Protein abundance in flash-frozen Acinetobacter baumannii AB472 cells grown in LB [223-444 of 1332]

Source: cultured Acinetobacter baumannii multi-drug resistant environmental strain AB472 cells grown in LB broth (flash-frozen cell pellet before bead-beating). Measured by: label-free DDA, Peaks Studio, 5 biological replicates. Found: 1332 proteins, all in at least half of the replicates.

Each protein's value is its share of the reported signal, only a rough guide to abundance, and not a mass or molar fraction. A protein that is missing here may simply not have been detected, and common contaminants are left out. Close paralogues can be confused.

- Ubiquinone/menaquinone biosynthesis C-methyltransferase UbiE (ubiE_1)  0.1%
- Integration host factor subunit alpha (ihfA)  0.1%
- Histidine--tRNA ligase (hisS)  0.1%
- Inorganic pyrophosphatase (ppa)  0.1%
- Chromosome partition protein Smc (FQU82_01148)  0.1%
- NADH-quinone oxidoreductase subunit E (nuoE)  0.1%
- Aspartokinase (FQU82_01280)  0.1%
- Tail-specific protease (prc)  0.099%
- OmpA-like domain-containing protein (FQU82_01359)  0.098%
- Malonyl CoA-acyl carrier protein transacylase (fabD_1)  0.097%
- 2-hydroxypropyl-CoM lyase (xecA1)  0.097%
- Large ribosomal subunit protein bL19 (rplS)  0.096%
- Beta-lactamase hydrolase-like protein (blh_2)  0.096%
- Glutaredoxin (grxD)  0.096%
- Acetolactate synthase (ilvI)  0.096%
- Acetylornithine aminotransferase (astC_2)  0.095%
- Peroxiredoxin (FQU82_03224)  0.094%
- Cell division protein ZapE (zapE)  0.094%
- Aminopeptidase N (pepN_1)  0.092%
- D-amino acid dehydrogenase (dadA1)  0.092%
- Glutamate--tRNA ligase (gltX)  0.092%
- 4-hydroxy-tetrahydrodipicolinate synthase (dapA_4)  0.091%
- Adenylosuccinate lyase (purB)  0.091%
- Ornithine carbamoyltransferase (argF)  0.091%
- Sulfate adenylyltransferase subunit 2 (cysD)  0.091%
- Phospho-2-dehydro-3-deoxyheptonate aldolase (aroF_1)  0.091%
- Trehalose-6-phosphate synthase (otsA)  0.09%
- Biotin synthase (bioB)  0.089%
- Hydrolase YcaC (ycaC_2)  0.089%
- Hemerythrin-like domain-containing protein (FQU82_03474)  0.087%
- FHA domain-containing protein (FQU82_00342)  0.087%
- Leucine--tRNA ligase (leuS)  0.086%
- Protein YdeP (ydeP)  0.085%
- GdhB (gdhB)  0.084%
- Beta sliding clamp (dnaN)  0.084%
- oligopeptidase A (prlC_2)  0.083%
- DUF6438 domain-containing protein (FQU82_02210)  0.082%
- Large ribosomal subunit protein bL27 (rpmA)  0.082%
- Glutamate-1-semialdehyde 2,1-aminomutase (hemL)  0.081%
- Peptide methionine sulfoxide reductase MsrB (msrB)  0.081%
- Glycine--tRNA ligase beta subunit (glyS)  0.08%
- Hydroxyacylglutathione hydrolase (gloB_2)  0.08%
- Inositol-1-monophosphatase (suhB)  0.08%
- Probable periplasmic serine endoprotease DegP-like (degQ)  0.079%
- Bifunctional protein FolD (folD)  0.078%
- Phage capsid protein (FQU82_02060)  0.078%
- Transcription termination/antitermination protein NusG (nusG)  0.078%
- Large ribosomal subunit protein uL18 (rplR)  0.077%
- Sulfate adenylyltransferase subunit 1 (cysN)  0.077%
- Protein LemA (lemA)  0.077%
- Glutamine-dependent NAD(+) synthetase (nadE)  0.077%
- Cysteine desulfurase IscS (iscS)  0.076%
- All-trans-nonaprenyl-diphosphate synthase (Geranyl-diphosphate specific) (sdsA)  0.075%
- NADP-dependent glyceraldehyde-3-phosphate dehydrogenase (gapN)  0.075%
- Lipoyl synthase (lipA_2)  0.075%
- Translation initiation factor IF-3 (infC)  0.074%
- Tryptophan synthase beta chain (trpB)  0.074%
- SCP2 domain-containing protein (FQU82_03017)  0.074%
- HIT domain-containing protein (FQU82_01910)  0.074%
- Stress-induced protein (FQU82_01677)  0.073%
- Oxidoreductase YciK (yciK)  0.073%
- NADPH oxidoreductase (FQU82_02851)  0.073%
- VacJ family lipoprotein (FQU82_00677)  0.073%
- Dienelactone hydrolase domain-containing protein (FQU82_03755)  0.072%
- Carbamoyl phosphate synthase small chain (carA)  0.072%
- Acetylornithine aminotransferase (astC_1)  0.072%
- NADPH-dependent FMN reductase-like domain-containing protein (FQU82_00054)  0.071%
- Outer membrane protein OprM (oprM)  0.071%
- Methylmalonyl-CoA carboxyltransferase 12S subunit (FQU82_01657)  0.071%
- Small ribosomal subunit protein uS4 (rpsD)  0.07%
- 2-isopropylmalate synthase (leuA)  0.07%
- Homoserine dehydrogenase (hom)  0.069%
- GTPase Der (der)  0.068%
- UDP-N-acetylmuramate--L-alanyl-gamma-D-glutamyl-meso-2,6-diaminoheptandioate ligase (mpl)  0.067%
- Amine oxidase domain-containing protein (FQU82_03594)  0.067%
- Tyrosine--tRNA ligase (tyrS)  0.067%
- Outer membrane protein assembly factor BamA (bamA_1)  0.067%
- Glycine--tRNA ligase alpha subunit (glyQ)  0.065%
- 4-hydroxyphenylpyruvate dioxygenase (hpd)  0.065%
- Bifunctional purine biosynthesis protein PurH (purH)  0.064%
- Hemolysin (FQU82_01564)  0.064%
- Bifunctional protein GlmU (glmU)  0.064%
- GTPase Obg (obg)  0.064%
- HIT domain-containing protein (FQU82_03756)  0.064%
- S-(hydroxymethyl)glutathione dehydrogenase (frmA)  0.063%
- DNA polymerase I (polA)  0.063%
- Peptide deformylase (def_1)  0.063%
- Acyl-CoA thioesterase YbgC (ybgC)  0.062%
- Transcription termination/antitermination protein NusA (nusA)  0.062%
- Ribosome-binding ATPase YchF (ychF)  0.062%
- Dihydroxy-acid dehydratase (ilvD)  0.061%
- Uridylate kinase (pyrH)  0.06%
- Transcription antitermination protein NusB (nusB)  0.06%
- DNA topoisomerase 1 (topA)  0.06%
- UvrABC system protein A (uvrA_2)  0.059%
- N-succinylarginine dihydrolase (astB)  0.059%
- endopeptidase La (lon_2)  0.059%
- Phosphoribosylamine--glycine ligase (purD)  0.059%
- Peptidyl-prolyl cis-trans isomerase (fkpB)  0.059%
- Glyoxylate/hydroxypyruvate reductase B (ghrB)  0.059%
- FAD-linked oxidoreductase (FQU82_03470)  0.058%
- Aldose 1-epimerase (mro)  0.058%
- Sulfite reductase [ferredoxin] (sir)  0.058%
- Insulinase family protein (FQU82_02863)  0.057%
- Small ribosomal subunit protein uS13 (rpsM)  0.057%
- 3-phosphoshikimate 1-carboxyvinyltransferase (aroA)  0.057%
- Aspartate carbamoyltransferase (pyrB)  0.057%
- ImpA N-terminal domain-containing protein (FQU82_01549)  0.056%
- Protein RecA (recA)  0.056%
- Probable chromosome-partitioning protein ParB (parB)  0.055%
- Small ribosomal subunit protein bS21 (rpsU)  0.055%
- ribonucleoside-diphosphate reductase (nrdB)  0.054%
- SCP-2 sterol transfer family protein (FQU82_03711)  0.054%
- Large ribosomal subunit protein bL17 (rplQ)  0.054%
- Phosphogluconate dehydratase (edd)  0.053%
- ATP synthase gamma chain (atpG)  0.053%
- Rubredoxin-NAD(+) reductase (rubB)  0.053%
- D-alanine--D-alanine ligase (ddl_2)  0.053%
- 33 kDa chaperonin (hslO)  0.053%
- Methionine aminopeptidase (map_2)  0.053%
- Orotate phosphoribosyltransferase (pyrE)  0.052%
- NADH-quinone oxidoreductase subunit B (nuoB)  0.052%
- Phosphoserine aminotransferase (serC)  0.051%
- Uncharacterized protein (FQU82_03431)  0.051%
- Bifunctional protein PutA (putA)  0.051%
- PhoH-like protein (ybeZ)  0.051%
- 2-dehydro-3-deoxy-phosphogluconate aldolase (eda)  0.051%
- Outer membrane protein assembly factor BamD (bamD)  0.051%
- Uncharacterized protein (FQU82_01011)  0.05%
- Aspartate-semialdehyde dehydrogenase (asd)  0.05%
- ATP phosphoribosyltransferase regulatory subunit (hisZ)  0.049%
- Phosphoribosylaminoimidazole-succinocarboxamide synthase (purC)  0.049%
- Small ribosomal subunit protein uS8 (rpsH)  0.049%
- Uncharacterized protein (FQU82_02975)  0.049%
- 2,3-bisphosphoglycerate-independent phosphoglycerate mutase (gpmI)  0.049%
- Protein-export protein SecB (secB)  0.049%
- ferredoxin--NADP(+) reductase (fpr_2)  0.049%
- Fumarate hydratase class II (fumC)  0.048%
- Succinate-semialdehyde dehydrogenase (gabD_2)  0.048%
- Nucleotide-binding protein FQU82_03288 (FQU82_03288)  0.048%
- Cell division protein FtsA (ftsA_2)  0.048%
- Pantothenate synthetase (panC)  0.048%
- aconitate hydratase (acnD)  0.048%
- Chaperone protein HscA homolog (hscA)  0.047%
- Aspartyl/glutamyl-tRNA(Asn/Gln) amidotransferase subunit C (gatC)  0.047%
- Glutamate synthase (gltB)  0.047%
- Cytosol non-specific dipeptidase (pepD)  0.046%
- Glutathione peroxidase (gpx1)  0.045%
- Soluble lytic murein transglycosylase (slt)  0.045%
- Ubiquinone biosynthesis O-methyltransferase (ubiG_1)  0.045%
- 3-methyl-2-oxobutanoate hydroxymethyltransferase (panB)  0.045%
- Phenylalanine--tRNA ligase beta subunit (pheT)  0.045%
- Dihydroorotase-like protein (pyrC')  0.044%
- Quinoprotein glucose dehydrogenase (gcd)  0.044%
- Transcriptional regulatory protein BaeR (baeR)  0.044%
- Putative NAD(P)H nitroreductase (ydjA)  0.044%
- Type VI secretion system baseplate subunit TssK (FQU82_01550)  0.044%
- Blp1 (blp1)  0.044%
- GTP pyrophosphokinase (relA)  0.044%
- UDP-N-acetylmuramoyl-tripeptide--D-alanyl-D-alanine ligase (murF)  0.044%
- Type II secretion system core protein G (FQU82_00438)  0.044%
- Peptidyl-prolyl cis-trans isomerase (fkpA)  0.043%
- Cysteine-rich protein YhjQ (yhjQ)  0.043%
- Ribosome hibernation promoting factor (hpf)  0.043%
- tRNA uridine 5-carboxymethylaminomethyl modification enzyme MnmG (mnmG)  0.043%
- Uncharacterized protein (FQU82_03445)  0.042%
- Ribosomal protein uS12 methylthiotransferase RimO (rimO)  0.042%
- 4-aminobutyrate aminotransferase PuuE (puuE)  0.042%
- Acetylglutamate kinase (argB)  0.041%
- Pyridoxine/pyridoxamine 5'-phosphate oxidase (pdxH)  0.041%
- Uracil phosphoribosyltransferase (upp)  0.041%
- Elongation factor 4 (lepA)  0.041%
- Large ribosomal subunit protein bL28 (rpmB)  0.041%
- Chaperone protein DnaJ (dnaJ)  0.041%
- Cyclic AMP receptor-like protein (vfr)  0.04%
- Orotidine 5'-phosphate decarboxylase (pyrF)  0.04%
- Methylenetetrahydrofolate reductase (metF)  0.04%
- Acyl-[acyl-carrier-protein]--UDP-N-acetylglucosamine O-acyltransferase (lpxA)  0.039%
- Citrate synthase (prpC)  0.039%
- Acetyl-CoA acetyltransferase (thlA_2)  0.039%
- dCTP deaminase (dcd)  0.039%
- Phosphatase (FQU82_00479)  0.038%
- Hydrogen peroxide-inducible genes activator (oxyR)  0.038%
- Acetyl-CoA acetyltransferase (thlA_1)  0.038%
- Protein DrgA (drgA)  0.038%
- phosphomannomutase (pgm)  0.038%
- Catalase-peroxidase (katG)  0.037%
- tRNA-2-methylthio-N(6)-dimethylallyladenosine synthase (miaB)  0.037%
- 3-hydroxyisobutyryl-CoA hydrolase (caiD)  0.037%
- YbgF trimerisation domain-containing protein (FQU82_02304)  0.037%
- DNA translocase FtsK (FQU82_00876)  0.037%
- Cell division protein ZipA (zipA)  0.037%
- Aspartyl/glutamyl-tRNA(Asn/Gln) amidotransferase subunit B (gatB)  0.036%
- Acyl carrier protein (acpP)  0.036%
- OmpH family outer membrane protein (FQU82_02308)  0.035%
- Lipoprotein-34 (NlpB) (FQU82_03747)  0.035%
- Ribulose-phosphate 3-epimerase (rpe)  0.035%
- Cytokinin riboside 5'-monophosphate phosphoribohydrolase (yvdD_2)  0.035%
- Isovaleryl-CoA dehydrogenase, mitochondrial (mmgC_5)  0.035%
- Acetate kinase (ackA)  0.035%
- Peptide chain release factor 2 (prfB)  0.035%
- Uncharacterized protein (FQU82_02898)  0.035%
- Argininosuccinate lyase (argH)  0.035%
- 1-(5-phosphoribosyl)-5-[(5-phosphoribosylamino)methylideneamino] imidazole-4-carboxamide isomerase (hisA)  0.035%
- N-succinylglutamate 5-semialdehyde dehydrogenase (astD)  0.035%
- Tetratricopeptide repeat family protein (FQU82_01748)  0.035%
- Glutamate/aspartate import solute-binding protein (gltI)  0.034%
- Transporter (FQU82_03675)  0.034%
- Acetyl-/propionyl-coenzyme A carboxylase alpha chain (accA1_1)  0.034%
- Long-chain-fatty-acid--CoA ligase (fadD_1)  0.033%
- Hydrolase (FQU82_02609)  0.033%
- NLPA lipoprotein (FQU82_01212)  0.033%
- DUF1315 family protein (FQU82_02619)  0.033%
- Cytochrome bo(3) ubiquinol oxidase subunit 1 (cyoB)  0.033%
- Protein tas (tas)  0.033%
- DUF3298 domain-containing protein (FQU82_03089)  0.033%
- Oligopeptidase A (prlC_1)  0.033%
- tRNA-specific 2-thiouridylase MnmA (mnmA)  0.033%
- L-2,4-diaminobutyrate decarboxylase (ddc)  0.033%
- Tol-Pal system protein TolB (tolB)  0.033%
- Multidrug efflux pump subunit AcrA (acrA)  0.032%
- Hypoxanthine phosphoribosyltransferase (hpt)  0.032%